# ubiquitinyl hydrolase 1 (EGM_18692), Macaca fascicularis [A0A2K5V070]

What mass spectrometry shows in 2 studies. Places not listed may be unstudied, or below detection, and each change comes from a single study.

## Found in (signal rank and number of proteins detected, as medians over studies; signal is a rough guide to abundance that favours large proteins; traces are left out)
* cerebral cortex | #670 of 5300 (1 study)
* spinal cord | #820 of 5200 (1 study)
* liver | #1500 of 4300 (1 study)